# NMNAT3, nicotinamide nucleotide adenylyltransferase 3, Equus caballus

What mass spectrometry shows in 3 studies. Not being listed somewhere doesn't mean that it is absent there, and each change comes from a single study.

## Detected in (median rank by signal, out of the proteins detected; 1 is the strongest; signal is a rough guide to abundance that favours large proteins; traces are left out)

left ventricle; #820 of 3600 (2 studies, 750 to 880)
right ventricle; #950 of 4600 (1 study)
right atrium; #1100 of 3900 (2 studies, 1000 to 1200)
left atrium; #1200 of 3100 (3 studies, 1000 to 1300)